Cytochrome P450 71C4 (P0450B04.3-1) in Oryza sativa [B9FYP1]

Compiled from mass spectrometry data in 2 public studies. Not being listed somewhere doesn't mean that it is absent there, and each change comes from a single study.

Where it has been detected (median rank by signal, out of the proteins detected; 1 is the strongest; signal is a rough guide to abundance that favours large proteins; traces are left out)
* seed — no. 3300 of 6000 (1 study)
* leaf — no. 4900 of 7500 (1 study)

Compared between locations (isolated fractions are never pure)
* seed vs leaf — Oryza sativa — 4.3x higher (n=3)